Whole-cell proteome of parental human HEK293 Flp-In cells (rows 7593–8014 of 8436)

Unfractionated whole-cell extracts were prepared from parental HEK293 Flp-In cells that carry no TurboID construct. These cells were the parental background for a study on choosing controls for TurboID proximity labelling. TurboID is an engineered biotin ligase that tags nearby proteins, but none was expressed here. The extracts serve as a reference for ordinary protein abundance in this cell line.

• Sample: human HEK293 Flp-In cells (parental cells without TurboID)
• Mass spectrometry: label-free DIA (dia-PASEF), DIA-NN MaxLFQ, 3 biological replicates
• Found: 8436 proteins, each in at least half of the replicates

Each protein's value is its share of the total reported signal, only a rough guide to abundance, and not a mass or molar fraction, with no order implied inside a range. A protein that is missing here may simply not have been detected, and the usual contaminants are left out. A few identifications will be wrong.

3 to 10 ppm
• ATP-binding cassette sub-family C member 10 (ABCC10)
• Alpha/beta hydrolase domain-containing protein 17B (ABHD17B)
• Actin-related protein 3B (ACTR3B)
• Arf-GAP with dual PH domain-containing protein 1 (ADAP1)
• Uncharacterized aarF domain-containing protein kinase 2 (ADCK2)
• Adenylate cyclase type 6 (ADCY6)
• Actin filament-associated protein 1 (AFAP1)
• Protein argonaute-3 (AGO3)
• Jouberin (AHI1)
• Retinaldehyde dehydrogenase 3 (ALDH1A3)
• Nucleic acid dioxygenase ALKBH1 (ALKBH1)
• Alpha-methylacyl-CoA racemase (AMACR)
• Muellerian-inhibiting factor (AMH)
• Protein AMN1 homolog (AMN1)
• Protein angel homolog 1 (ANGEL1)
• Ankyrin repeat and IBR domain-containing protein 1 (ANKIB1)
• Ankyrin repeat domain-containing protein 13B (ANKRD13B)
• Anthrax toxin receptor 1 (ANTXR1)
• AP-5 complex subunit beta-1 (AP5B1)
• Gamma-secretase subunit APH-1A (APH1A)
• Arf-GAP with Rho-GAP domain, ANK repeat and PH domain-containing protein 3 (ARAP3)
• ADP-ribosylation factor 3 (ARF3)
• Rho GTPase-activating protein 11A (ARHGAP11A)
• Rho GTPase-activating protein 26 (ARHGAP26)
• Rho GTPase-activating protein 28 (ARHGAP28)
• Rho GTPase-activating protein 39 (ARHGAP39)
• Rho guanine nucleotide exchange factor 28 (ARHGEF28)
• AT-rich interactive domain-containing protein 4A (ARID4A)
• Armadillo repeat-containing X-linked protein 5 (ARMCX5)
• Arf-GAP with SH3 domain, ANK repeat and PH domain-containing protein 2 (ASAP2)
• Arf-GAP with SH3 domain, ANK repeat and PH domain-containing protein 3 (ASAP3)
• Ankyrin repeat and SOCS box protein 7 (ASB7)
• Ankyrin repeat and SOCS box protein 8 (ASB8)
• Cyclic AMP-dependent transcription factor ATF-2 (ATF2)
• Cyclic AMP-dependent transcription factor ATF-6 alpha (ATF6)
• Cysteine protease ATG4D (ATG4D)
• N-acetyllactosaminide beta-1,3-N-acetylglucosaminyltransferase 2 (B3GNT2)
• Beta-1,4-galactosyltransferase 2 (B4GALT2)
• Protein PTHB1 (BBS9)
• RNA 5'-monophosphate methyltransferase (BCDIN3D)
• B-cell CLL/lymphoma 7 protein family member B (BCL7B)
• Transcription factor TFIIIB component B'' homolog (BDP1)
• BEN domain-containing protein 7 (BEND7)
• BET1-like protein (BET1L)
• Bone morphogenetic protein 7 (BMP7)
• BCL2/adenovirus E1B 19 kDa protein-interacting protein 3-like (BNIP3L)
• BTB/POZ domain-containing protein 8 (BTBD8)
• Uncharacterized protein C1orf21 (C1orf21)
• Uncharacterized protein C6orf47 (C6orf47)
• Uncharacterized protein C8orf88 (C8orf88)
• Carbonic anhydrase 12 (CA12)
• Macrophage-capping protein (CAPG)
• Caspase recruitment domain-containing protein 8 (CARD8)
• CASP8-associated protein 2 (CASP8AP2)
• Coiled-coil domain-containing protein 32 (CCDC32)
• Coiled-coil domain-containing protein 82 (CCDC82)
• Cyclin-Q (CCNQ)
• CD109 antigen (CD109)
• Dual specificity protein phosphatase CDC14A (CDC14A)
• M-phase inducer phosphatase 2 (CDC25B)
• Cdc42 effector protein 2 (CDC42EP2)
• Cyclin-dependent kinase inhibitor 1 (CDKN1A)
• CCAAT/enhancer-binding protein alpha (CEBPA)
• Protein CEBPZOS (CEBPZOS)
• Cadherin EGF LAG seven-pass G-type receptor 1 (CELSR1)
• Centrosomal AT-AC splicing factor (CENATAC)
• Centromere protein L (CENPL)
• Centromere protein T (CENPT)
• Centrosomal protein of 128 kDa (CEP128)
• Centrosomal protein of 63 kDa (CEP63)
• Centrosomal protein of 68 kDa (CEP68)
• Centrosomal protein of 85 kDa-like (CEP85L)
• Centrosomal protein of 95 kDa (CEP95)
• Cingulin-like protein 1 (CGNL1)
• Cell growth regulator with EF hand domain protein 1 (CGREF1)
• Carbohydrate sulfotransferase 11 (CHST11)
• Cbp/p300-interacting transactivator 2 (CITED2)
• Nuclear envelope phosphatase-regulatory subunit 1 (CNEP1R1)
• Ubiquinone biosynthesis protein COQ4 homolog, mitochondrial (COQ4)
• Ciliogenesis and planar polarity effector 1 (CPLANE1)
• Lambda-crystallin homolog (CRYL1)
• CST complex subunit CTC1 (CTC1)
• Cathepsin L2 (CTSV)
• CUE domain-containing protein 1 (CUEDC1)
• DALR anticodon-binding domain-containing protein 3 (DALRD3)
• Deformed epidermal autoregulatory factor 1 homolog (DEAF1)
• DENN domain-containing protein 2B (DENND2B)
• DENN domain-containing protein 4B (DENND4B)
• DEP domain-containing protein 7 (DEPDC7)
• DET1 homolog (DET1)
• Integral membrane protein DGCR2/IDD (DGCR2)
• Dehydrogenase/reductase SDR family member 2, mitochondrial (DHRS2)
• Rho GTPase-activating protein 7 (DLC1)
• Doublesex- and mab-3-related transcription factor 3 (DMRT3)
• Dermatan-sulfate epimerase (DSE)
• Dystrobrevin beta (DTNB)
• tRNA-uridine aminocarboxypropyltransferase 1 (DTWD1)
• Dual specificity protein phosphatase 22 (DUSP22)
• Dual specificity protein phosphatase 7 (DUSP7)
• Segment polarity protein dishevelled homolog DVL-1 (DVL1)
• Dual specificity tyrosine-phosphorylation-regulated kinase 2 (DYRK2)
• Transcription factor E2F7 (E2F7)
• Receptor-binding cancer antigen expressed on SiSo cells (EBAG9)
• ER degradation-enhancing alpha-mannosidase-like protein 2 (EDEM2)
• EF-hand calcium-binding domain-containing protein 7 (EFCAB7)
• Eukaryotic translation initiation factor 2-alpha kinase 3 (EIF2AK3)
• Zinc phosphodiesterase ELAC protein 1 (ELAC1)
• Endosome/lysosome-associated apoptosis and autophagy regulator family member 2 (ELAPOR2)
• EMILIN-3 (EMILIN3)
• Band 4.1-like protein 4B (EPB41L4B)
• Enhancer of polycomb homolog 2 (EPC2)
• Elongin BC and Polycomb repressive complex 2-associated protein (EPOP)
• DNA excision repair protein ERCC-8 (ERCC8)
• Exostosin-1 (EXT1)
• Histone-lysine N-methyltransferase EZH1 (EZH1)
• Fanconi anemia core complex-associated protein 20 (FAAP20)
• Protein FAM118A (FAM118A)
• Protein FAM161A (FAM161A)
• Protein FAM171A1 (FAM171A1)
• Protein FAM200C (FAM200C)
• Protein FAM53B (FAM53B)
• Fanconi anemia group E protein (FANCE)
• Fanconi anemia group F protein (FANCF)
• E3 ubiquitin-protein ligase FANCL (FANCL)
• F-box/LRR-repeat protein 4 (FBXL4)
• F-box only protein 33 (FBXO33)
• F-BAR and double SH3 domains protein 2 (FCHSD2)
• Fibroblast growth factor receptor 1 (FGFR1)
• Bis(5'-adenosyl)-triphosphatase (FHIT)
• FH1/FH2 domain-containing protein 3 (FHOD3)
• Vascular endothelial growth factor receptor 1 (FLT1)
• FLYWCH-type zinc finger-containing protein 1 (FLYWCH1)
• Folliculin-interacting protein 1 (FNIP1)
• Protein FosB (FOSB)
• Hepatocyte nuclear factor 3-alpha (FOXA1)
• Forkhead box protein O3B (FOXO3B)
• FRAS1-related extracellular matrix protein 2 (FREM2)
• FERM domain-containing protein 6 (FRMD6)
• Furin (FURIN)
• Galactocerebrosidase (GALC)
• GAS2-like protein 3 (GAS2L3)
• Glycoprotein integral membrane protein 1 (GINM1)
• Glutaredoxin-2, mitochondrial (GLRX2)
• Glutaminase liver isoform, mitochondrial (GLS2)
• Glycosyltransferase 8 domain-containing protein 2 (GLT8D2)
• Germ cell-less protein-like 1 (GMCL1)
• Guanine nucleotide-binding protein G(I)/G(S)/G(O) subunit gamma-7 (GNG7)
• RAB6-interacting golgin (GORAB)
• Glycerol-3-phosphate acyltransferase 1, mitochondrial (GPAM)
• G-protein coupled receptor family C group 5 member C (GPRC5C)
• GREB1-like protein (GREB1L)
• General transcription factor IIH subunit 2-like protein (GTF2H2C)
• General transcription factor IIH subunit 5 (GTF2H5)
• General transcription factor 3C polypeptide 6 (GTF3C6)
• Guanylate cyclase soluble subunit alpha-1 (GUCY1A1)
• GDNF-inducible zinc finger protein 1 (GZF1)
• Serine/threonine-protein kinase haspin (HASPIN)
• Histone deacetylase 4 (HDAC4)
• Hexosaminidase D (HEXD)
• Homeobox protein Hox-B5 (HOXB5)
• Homeobox protein Hox-C13 (HOXC13)
• Heparan-sulfate 6-O-sulfotransferase 2 (HS6ST2)
• Putative hydroxypyruvate isomerase (HYI)
• ICOS ligand (ICOSLG)
• Intraflagellar transport protein 43 homolog (IFT43)
• Intraflagellar transport protein 80 homolog (IFT80)
• Zinc finger protein Aiolos (IKZF3)
• Interleukin-6 receptor subunit beta (IL6ST)
• Inhibitor of growth protein 1 (ING1)
• Phosphatidylinositol polyphosphate 5-phosphatase type IV (INPP5E)
• Phosphatidylinositol 4,5-bisphosphate 5-phosphatase A (INPP5J)
• IQ motif and SEC7 domain-containing protein 2 (IQSEC2)
• Integrin alpha-7 (ITGA7)
• Bifunctional peptidase and (3S)-lysyl hydroxylase JMJD7 (JMJD7)
• Josephin-1 (JOSD1)
• KATNB1-like protein 1 (KATNBL1)
• Protein TALPID3 (KIAA0586)
• UPF0606 protein KIAA1549 (KIAA1549)
• E3 SUMO-protein ligase KIAA1586 (KIAA1586)
• Kinesin-like protein KIF3C (KIF3C)
• Krueppel-like factor 16 (KLF16)
• Kelch-like protein 18 (KLHL18)
• Kelch-like protein 9 (KLHL9)
• Krev interaction trapped protein 1 (KRIT1)
• Purine nucleoside phosphorylase LACC1 (LACC1)
• Protein LBH (LBH)
• Lymphoid enhancer-binding factor 1 (LEF1)
• Leptin receptor (LEPR)
• LIM domain kinase 1 (LIMK1)
• LIM domain kinase 2 (LIMK2)
• Lipoyl amidotransferase LIPT1, mitochondrial (LIPT1)
• LIX1-like protein (LIX1L)
• Leiomodin-1 (LMOD1)
• Phosphatidate phosphatase LPIN3 (LPIN3)
• Low-density lipoprotein receptor-related protein 6 (LRP6)
• Leucine-rich repeat-containing protein 28 (LRRC28)
• Leucine-rich repeat-containing protein 45 (LRRC45)
• Transcription factor MafG (MAFG)
• Alpha-mannosidase 2x (MAN2A2)
• E3 ubiquitin-protein ligase MARCHF7 (MARCHF7)
• Microtubule-associated serine/threonine-protein kinase 3 (MAST3)
• Guanine nucleotide exchange factor DBS (MCF2L)
• MyoD family inhibitor domain-containing protein (MDFIC)
• Histone-lysine N-methyltransferase MECOM (MECOM)
• Mediator of RNA polymerase II transcription subunit 12-like protein (MED12L)
• RNA-binding protein MEX3A (MEX3A)
• RNA-binding protein MEX3B (MEX3B)
• RNA-binding E3 ubiquitin-protein ligase MEX3C (MEX3C)
• Migration and invasion-inhibitory protein (MIIP)
• Mirror-image polydactyly gene 1 protein (MIPOL1)
• Myeloid leukemia factor 1 (MLF1)
• MOB kinase activator 3A (MOB3A)
• Molybdenum cofactor biosynthesis protein 1 (MOCS1)
• M-phase-specific PLK1-interacting protein (MPLKIP)
• C-type mannose receptor 2 (MRC2)
• MRN complex-interacting protein (MRNIP)
• Myb/SANT-like DNA-binding domain-containing protein 2 (MSANTD2)
• Myb/SANT-like DNA-binding domain-containing protein 7 (MSANTD7)
• MSL complex subunit 3 (MSL3)
• Transcription termination factor 1, mitochondrial (MTERF1)
• Mitochondrial translation release factor in rescue (MTRFR)
• Major vault protein (MVP)
• Neurobeachin-like protein 1 (NBEAL1)
• NADH dehydrogenase [ubiquinone] flavoprotein 3, mitochondrial (NDUFV3)
• Serine/threonine-protein kinase Nek2 (NEK2)
• Nuclear factor of activated T-cells, cytoplasmic 4 (NFATC4)
• Neugrin (NGRN)
• Ninein (NIN)
• Homeobox protein Nkx-2.5 (NKX2-5)
• N-myc-interactor (NMI)
• Nucleolar protein 3 (NOL3)
• RNA-binding protein Nova-1 (NOVA1)
• Nephrocystin-3 (NPHP3)
• Neurexin-3 (NRXN3)
• Netrin-1 (NTN1)
• Outer dynein arm-docking complex subunit 2 (ODAD2)
• 2-oxoglutarate and iron-dependent oxygenase domain-containing protein 2 (OGFOD2)
• 2-oxoglutarate and iron-dependent oxygenase domain-containing protein 3 (OGFOD3)
• Oxidoreductase-like domain-containing protein 1 (OXLD1)
• Prolyl 3-hydroxylase 2 (P3H2)
• Beta-parvin (PARVB)
• Pre-B-cell leukemia transcription factor 3 (PBX3)
• Polycomb group RING finger protein 2 (PCGF2)
• cGMP-inhibited 3',5'-cyclic phosphodiesterase 3B (PDE3B)
• [Pyruvate dehydrogenase (acetyl-transferring)] kinase isozyme 2, mitochondrial (PDK2)
• [Pyruvate dehydrogenase [acetyl-transferring]]-phosphatase 2, mitochondrial (PDP2)
• Plasmanylethanolamine desaturase 1 (PEDS1)
• Protein-glucosylgalactosylhydroxylysine glucosidase (PGGHG)
• Phosphatase and actin regulator 2 (PHACTR2)
• PHD finger protein 12 (PHF12)
• PH domain leucine-rich repeat-containing protein phosphatase 1 (PHLPP1)
• Phosphatidylinositol N-acetylglucosaminyltransferase subunit H (PIGH)
• Phosphatidylinositol N-acetylglucosaminyltransferase subunit P (PIGP)
• Phosphatidylinositol 3-kinase regulatory subunit gamma (PIK3R3)
• Membrane-associated phosphatidylinositol transfer protein 1 (PITPNM1)
• Pituitary homeobox 1 (PITX1)
• POC1 centriolar protein homolog B (POC1B)
• DNA polymerase lambda (POLL)
• DNA-directed DNA/RNA polymerase mu (POLM)
• DNA-directed RNA polymerase III subunit RPC7-like (POLR3GL)
• Protein phosphatase 1D (PPM1D)
• Protein phosphatase 1 regulatory subunit 35 (PPP1R35)
• Serine/threonine-protein phosphatase 2A regulatory subunit B'' subunit alpha (PPP2R3A)
• Protein phosphatase PTC7 homolog (PPTC7)
• Protease-associated domain-containing protein 1 (PRADC1)
• Histone-lysine N-methyltransferase PRDM16 (PRDM16)
• PR domain zinc finger protein 2 (PRDM2)
• Paired mesoderm homeobox protein 1 (PRRX1)
• Receptor-type tyrosine-protein phosphatase eta (PTPRJ)
• Receptor-type tyrosine-protein phosphatase S (PTPRS)
• Receptor-type tyrosine-protein phosphatase U (PTPRU)
• PWWP domain-containing protein 2A (PWWP2A)
• R3H domain-containing protein 4 (R3HDM4)
• Ras-related protein Rab-43 (RAB43)
• Ras-related C3 botulinum toxin substrate 2 (RAC2)
• DNA repair protein RAD51 homolog 2 (RAD51B)
• Ras association domain-containing protein 3 (RASSF3)
• Calcipressin-3 (RCAN3)
• Retroelement silencing factor 1 (RESF1)
• DNA polymerase zeta catalytic subunit (REV3L)
• RNA exonuclease 1 homolog (REXO1)
• Regulator of G-protein signaling 19 (RGS19)
• RILP-like protein 2 (RILPL2)
• Receptor-interacting serine/threonine-protein kinase 4 (RIPK4)
• E3 ubiquitin-protein ligase RNF149 (RNF149)
• E3 ubiquitin-protein ligase RNF166 (RNF166)
• E3 ubiquitin-protein ligase RNF168 (RNF168)
• E3 ubiquitin-protein ligase RNF170 (RNF170)
• E3 ubiquitin-protein ligase RNF6 (RNF6)
• Ribosomal protein eL22-like (RPL22L1)
• Pseudouridylate synthase RPUSD4, mitochondrial (RPUSD4)
• Rhotekin-2 (RTKN2)
• Retrotransposon Gag-like protein 6 (RTL6)
• RWD domain-containing protein 2A (RWDD2A)
• Ribitol-5-phosphate xylosyltransferase 1 (RXYLT1)
• Sal-like protein 1 (SALL1)
• S-adenosylmethionine sensor upstream of mTORC1 (SAMTOR)
• SANT and BTB domain regulator of class switch recombination (SANBR)
• Syndecan-4 (SDC4)
• Succinate dehydrogenase assembly factor 1, mitochondrial (SDHAF1)
• Signal peptidase complex catalytic subunit SEC11C (SEC11C)
• Serine incorporator 3 (SERINC3)
• Pigment epithelium-derived factor (SERPINF1)
• N-sulphoglucosamine sulphohydrolase (SGSH)
• Sialin (SLC17A5)
• Solute carrier family 23 member 2 (SLC23A2)
• Solute carrier family 25 member 16 (SLC25A16)
• Solute carrier family 25 member 36 (SLC25A36)
• Mitochondrial glutathione transporter SLC25A40 (SLC25A40)
• Mitochondrial outer membrane protein SLC25A46 (SLC25A46)
• Long-chain fatty acid transport protein 6 (SLC27A6)
• Proton myo-inositol cotransporter (SLC2A13)
• Adenosine 3'-phospho 5'-phosphosulfate transporter 2 (SLC35B3)
• Solute carrier family 35 member E2B (SLC35E2B)
• Sodium- and chloride-dependent glycine transporter 1 (SLC6A9)
• Sodium/hydrogen exchanger 1 (SLC9A1)
• Sodium/hydrogen exchanger 9B2 (SLC9B2)
• Mothers against decapentaplegic homolog 9 (SMAD9)
• SWI/SNF-related matrix-associated actin-dependent regulator of chromatin subfamily D member 3 (SMARCD3)
• Sphingomyelin phosphodiesterase (SMPD1)
• Synaptosomal-associated protein 25 (SNAP25)
• Clathrin coat assembly protein AP180 (SNAP91)
• snRNA-activating protein complex subunit 1 (SNAPC1)
• SNF-related serine/threonine-protein kinase (SNRK)
• Gamma-1-syntrophin (SNTG1)
• Sorting nexin-10 (SNX10)
• Son of sevenless homolog 2 (SOS2)
• Transcription factor SOX-13 (SOX13)
• Transcription factor SOX-5 (SOX5)
• Spermatogenesis-associated protein 2-like protein (SPATA2L)
• Spermatogenesis-associated protein 33 (SPATA33)
• Signal peptide peptidase-like 3 (SPPL3)
• Protein sprouty homolog 1 (SPRY1)
• SPRY domain-containing protein 3 (SPRYD3)
• Calcium-responsive transactivator (SS18L1)
• Single-stranded DNA-binding protein 3 (SSBP3)
• START domain-containing protein 10 (STARD10)
• StAR-related lipid transfer protein 3 (STARD3)
• Serine/threonine-protein kinase 17A (STK17A)
• Serine/threonine-protein kinase 35 (STK35)
• Striatin-interacting protein 2 (STRIP2)
• Extracellular sulfatase Sulf-2 (SULF2)
• Synapsin-2 (SYN2)
• TGF-beta-activated kinase 1 and MAP3K7-binding protein 3 (TAB3)
• Tafazzin (TAFAZZIN)
• Protein broad-minded (TBC1D32)
• T-box transcription factor TBX18 (TBX18)
• Transcription factor 7-like 2 (TCF7L2)
• Trichoplein keratin filament-binding protein (TCHP)
• Terminal nucleotidyltransferase 4A (TENT4A)
• AP-4 complex accessory subunit Tepsin (TEPSIN)
• Transforming growth factor beta-1-induced transcript 1 protein (TGFB1I1)
• Tigger transposable element-derived protein 5 (TIGD5)
• Transmembrane protein 106C (TMEM106C)
• E3 ubiquitin-protein ligase TM129 (TMEM129)
• Transmembrane protein 39A (TMEM39A)
• Protein O-mannosyl-transferase TMTC4 (TMTC4)
• Poly [ADP-ribose] polymerase tankyrase-1 (TNKS)
• Taperin (TPRN)
• Translocating chain-associated membrane protein 1 (TRAM1)
• tRNA (cytosine(38)-C(5))-methyltransferase (TRDMT1)
• E3 ubiquitin-protein ligase TRIM37 (TRIM37)
• E3 ubiquitin-protein ligase TRIM38 (TRIM38)
• E3 ubiquitin-protein ligase TRIM68 (TRIM68)
• tRNA (uracil-5-)-methyltransferase homolog B (TRMT2B)
• Tastin (TROAP)
• Transient receptor potential cation channel subfamily M member 7 (TRPM7)
• Tsukushi (TSKU)
• Tetraspanin-9 (TSPAN9)
• Testis-specific Y-encoded-like protein 4 (TSPYL4)
• Tetratricopeptide repeat protein 31 (TTC31)
• Tetratricopeptide repeat protein 9A (TTC9)
• Tubby protein homolog (TUB)
• Tubulin delta chain (TUBD1)
• Tuftelin (TUFT1)
• NEDD8-conjugating enzyme UBE2F (UBE2F)
• Ubiquitin-protein ligase E3B (UBE3B)
• Ubiquitin-like protein 3 (UBL3)
• UBX domain-containing protein 2A (UBXN2A)
• UBX domain-containing protein 2B (UBXN2B)
• Putative E3 ubiquitin-protein ligase UNKL (UNKL)
• Ubiquitin carboxyl-terminal hydrolase 33 (USP33)
• USP6 N-terminal-like protein (USP6NL)
• Very low-density lipoprotein receptor (VLDLR)
• Visinin-like protein 1 (VSNL1)
• WASH complex subunit 2C (WASHC2C)
• WAS/WASL-interacting protein family member 3 (WIPF3)
• YY1-associated protein 1 (YY1AP1)
• Zinc finger and BTB domain-containing protein 1 (ZBTB1)
• Zinc finger and BTB domain-containing protein 24 (ZBTB24)
• Zinc finger and BTB domain-containing protein 48 (ZBTB48)
• Zinc finger CCHC domain-containing protein 2 (ZCCHC2)
• Zinc finger CCHC domain-containing protein 7 (ZCCHC7)
• DBF4-type zinc finger-containing protein 2 (ZDBF2)
• Palmitoyltransferase ZDHHC14 (ZDHHC14)
• Palmitoyltransferase ZDHHC3 (ZDHHC3)
• AN1-type zinc finger protein 3 (ZFAND3)
• Zinc finger FYVE domain-containing protein 26 (ZFYVE26)
• Zinc finger protein with KRAB and SCAN domains 4 (ZKSCAN4)
• Zinc finger MYM-type protein 6 (ZMYM6)
• Zinc finger protein 100 (ZNF100)
• Zinc finger protein 185 (ZNF185)
• Zinc finger protein 239 (ZNF239)
• Neurotrophin receptor-interacting factor homolog (ZNF274)
• Zinc finger protein 302 (ZNF302)
• Zinc finger protein 362 (ZNF362)
• Zinc finger protein 430 (ZNF430)
• Zinc finger protein 444 (ZNF444)
• Zinc finger protein 446 (ZNF446)
• Zinc finger protein 518A (ZNF518A)
• Zinc finger protein 526 (ZNF526)
• Zinc finger protein 529 (ZNF529)
• Zinc finger protein 564 (ZNF564)
• Zinc finger protein 568 (ZNF568)
• Zinc finger protein 616 (ZNF616)
• Zinc finger protein 627 (ZNF627)
• Zinc finger protein 639 (ZNF639)
• Zinc finger protein 654 (ZNF654)
• Zinc finger protein 655 (ZNF655)
• Zinc finger and SCAN domain-containing protein 21 (ZSCAN21)
• Zinc finger and SCAN domain-containing protein 26 (ZSCAN26)
• Zinc finger-containing ubiquitin peptidase 1 (ZUP1)